Title: Homo sapiens IL1RL1 – Interleukin-1 receptor-like 1

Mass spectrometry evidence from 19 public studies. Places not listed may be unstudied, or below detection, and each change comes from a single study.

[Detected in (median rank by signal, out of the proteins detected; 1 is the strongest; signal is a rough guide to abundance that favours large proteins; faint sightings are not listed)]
amniotic fluid  #350 of 1700 (2 studies, 330 to 360)
surgical drain fluid  #510 of 1700 (1 study)
placenta barrier model  #2700 of 7000 (1 study)
HUVEC  #3300 of 6000 (1 study)
umbilical vein endothelial cells  #3900 of 6500 (1 study)
cardiac endothelial cells  #5600 of 8400 (1 study)
blood outgrowth endothelial cells  #5800 of 8300 (1 study)
brain endothelial cells  #5900 of 8500 (1 study)

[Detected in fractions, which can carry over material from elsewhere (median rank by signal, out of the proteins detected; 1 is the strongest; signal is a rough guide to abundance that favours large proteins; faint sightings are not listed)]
BxPC-3 cells, culture medium  #130 of 2600 (1 study)
HUVEC, culture medium  #240 of 3100 (1 study)
amniotic fluid, depleted of abundant proteins (Homo sapiens with Human cytomegalovirus)  #140 of 960 (1 study)
brain microvascular endothelial cells, extracellular vesicles  #190 of 1500 (1 study)

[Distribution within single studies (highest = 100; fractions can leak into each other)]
NCI-H1975 cells culture medium 100

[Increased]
cerebrospinal fluid from human patients; subarachnoid hemorrhage vs control: 3.5x (n=4)
culture medium of differentiated human HepaRG cells; 5 µM tebufenpyrad (24 h) vs DMSO solvent control: 2.4x (n=3)
culture medium of differentiated human HepaRG cells; 10 µM tebufenpyrad vs DMSO solvent control, 24 h: 4.8x (n=3)
human PC3 cells; compound T (48 h) vs DMSO: quantified only in PC3 T (n=3)
in vitro differentiated human SGBS adipocytes; 10 µM TBBPA vs DMSO (8 days): quantified only in TBBPA 10 µM 8d (n=4)
human UM-Chor1 chordoma cells expressing Cas9; TBXT-inhibiting DARPin D4 vs control DARPin E3_5, both with non-targeting sgRNA: 21x (n=3)

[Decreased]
culture medium of differentiated human HepaRG cells; 10 µM tebufenpyrad vs DMSO solvent control, 8 h: 2.6x (n=3)
human monocyte-derived dendritic cells differentiated in culture from blood monocytes; LPS (1 h) vs untreated: 2.7x (n=5)

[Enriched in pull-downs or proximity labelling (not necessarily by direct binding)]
streptavidin pull-downs from human HEK293T (Flp-In T-REx 293) cells with tetracycline-induced expression of the biotin ligase BirA*, grown with biotin; PSMC2-BirA* pull-down vs BirA* alone: 9.2x (n=4)

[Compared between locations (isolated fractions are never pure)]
Homo sapiens; HUVECs vs iPSCs: quantified only in HUVEC (n=3)